**Homo sapiens Kelch-like protein 15 (KLHL15)**

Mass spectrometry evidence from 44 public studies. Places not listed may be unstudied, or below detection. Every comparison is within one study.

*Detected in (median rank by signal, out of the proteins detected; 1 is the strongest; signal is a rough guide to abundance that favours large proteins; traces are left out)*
- Flp-In T-REx 293 cells | rank 2200 of 8300 (1 study)
- articular chondrocytes | rank 2800 of 7200 (1 study)
- D283 Med cells | rank 3500 of 9600 (1 study)
- Flp-In 293 cells | rank 3600 of 7700 (1 study)
- HEK293 cells | rank 3500 of 7000 (12 studies, middle half 3000 to 4800)
- T-REx-293 cells | rank 3700 of 7100 (2 studies, 3600 to 3700)
- HEK293T cells | rank 3900 of 6700 (4 studies, 2700 to 4300)
- QBI-293 cells | rank 4100 of 7000 (1 study)
- MIA PaCa-2 cells | rank 4700 of 8600 (1 study)
- foreskin fibroblasts | rank 4900 of 9000 (1 study)
- HEK293 Flp-In cells | rank 5100 of 8400 (1 study)
- LS180 cells | rank 6100 of 11000 (1 study)
- 1321N1 cells | rank 6400 of 11000 (1 study)
- SW1463 cells | rank 6000 of 8600 (1 study)
- Merkel cell carcinoma xenograft tumor (Homo sapiens with Mus musculus) | rank 7200 of 11000 (1 study)

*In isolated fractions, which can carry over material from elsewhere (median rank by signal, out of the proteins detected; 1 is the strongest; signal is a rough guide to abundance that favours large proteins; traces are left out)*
- HEK293 cells, chromatin | rank 730 of 4500 (1 study)

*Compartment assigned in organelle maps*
- nucleus | NCI-H2009 cells

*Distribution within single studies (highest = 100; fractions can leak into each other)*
- foreskin fibroblasts 100, embryonic stem cells 46, embryoid bodies 41
- Kasumi-10 cells 100, TANOUE cells 75, COG-LL-355h cells 71, COG-LL-394h cells 70, down to BE-13 cells 34

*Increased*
- MG132 vs untreated, in Tim8b knockout [human HEK293 cells]: 1.7-fold (n=3)
- MLN4924 (2 µM, 6 h) vs DMSO [human HEK293T cells]: 2.3-fold (n=3)
- MLN4924 (2 µM, 24 h) vs DMSO [human HEK293T cells]: 6.3-fold (n=3)
- MG132 (20 µM, 4 h) vs untreated [human HEK293 Flp-In T-REx cells expressing PSMA4-miniTurbo]: 2-fold (n=4)
- elesclomol with CuCl2 vs vehicle (DMSO) [human HT-1080 fibrosarcoma cells]: 2.1-fold (n=3)
- day 1 vs day 0 of neuronal differentiation [H9 human embryonic stem cells differentiating into induced neurons by NGN2 induction]: 1.9-fold (n=2)
- day 2 vs day 0 of neuronal differentiation [H9 human embryonic stem cells differentiating into induced neurons by NGN2 induction]: 1.4-fold (n=2)
- day 6 vs day 0 of neuronal differentiation [H9 human embryonic stem cells differentiating into induced neurons by NGN2 induction]: 1.4-fold (n=2)
- day 8 vs day 0 of neuronal differentiation [H9 human embryonic stem cells differentiating into induced neurons by NGN2 induction]: 1.8-fold (n=2); this study has 2 more such comparisons
- day 4 of differentiation vs day 0 iPSCs [human Ff-I01 iPSCs differentiated into hepatocyte-like cells in 2D culture]: 26-fold (n=2)
- day 11 of differentiation vs day 0 iPSCs [human Ff-I01 iPSCs differentiated into hepatocyte-like cells in 2D culture]: 7.9-fold (n=3)
- large cell neuroendocrine carcinoma vs adenocarcinoma [early-stage non-small cell lung cancer tumours]: 1.4-fold (n=10)
- 5 uM brequinar (24 h) vs DMSO [human PaTu-8988T pancreatic cancer cells]: 2.2-fold (n=3)

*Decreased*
- auxin-induced UPF1 depletion (24 h) vs DMSO [human HCT116 cells with auxin-inducible degron-tagged UPF1]: 1.8-fold (n=4)
- heat shock vs control [crude chromatin fraction of human HEK293 cells]: 2.1-fold (n=3)
- heat shock followed by recovery vs control [crude chromatin fraction of human HEK293 cells]: 1.7-fold (n=3)
- COX6B1 knockout vs wild type [human HEK293 cells]: 1.7-fold (n=3)
- SDHA knockout vs control [human HEK293 cells]: 2.3-fold (n=3)
- hypoxia (1% O2, 1 week) vs normoxia (21% O2) [human HEK293 wild-type cells]: 3.1-fold (n=3)
- doxycycline-induced AFG3L2 E408Q vs uninduced (DMSO) [human HEK cells with inducible His-tagged AFG3L2]: 1.6-fold (n=5)
- doxycycline-induced SPG7 E409Q vs uninduced (DMSO) [human HEK cells with inducible His-tagged SPG7]: 1.9-fold (n=5)
- 1000 nM PTN vs untreated [human iPSC-derived microglia-like cells]: 1.5-fold (n=4)

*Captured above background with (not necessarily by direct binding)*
- ADAR1 p150 wild-type bait vs GFP control bait, no interferon [tagged-bait pull-downs from human Flp-In T-REx 293 cells]: quantified only in p150 WT untreated (n=2)
- ADAR1 p150 wild-type bait vs GFP control bait, interferon treated [tagged-bait pull-downs from human Flp-In T-REx 293 cells]: quantified only in p150 WT IFN (n=3)
- GFP-TRIB2 pull-down vs GFP alone [anti-GFP pull-downs from human HEK293T cells transiently expressing GFP-fusion proteins]: quantified only in TRIB2 (n=3)
- nucleosome pull-down vs empty beads [streptavidin-bead pull-downs from human HEK293T cell lysate]: quantified only in nucleosome (n=3)
- chromatosome (unmodified H1.2) pull-down vs empty beads [streptavidin-bead pull-downs from human HEK293T cell lysate]: quantified only in chromatosome unmodified (n=3)
- EZH2 ProtA-TurboID vs IgG control, after DMSO [human NCI-H69 small cell lung cancer cells]: 2-fold (n=3)

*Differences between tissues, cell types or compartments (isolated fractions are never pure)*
- nucleus vs cytoplasm in mock-infected cells [Homo sapiens cultured cells]: 30-fold higher (n=4)
- foreskin fibroblasts vs H9 embryonic stem cells [Homo sapiens]: 2.2-fold higher (n=3)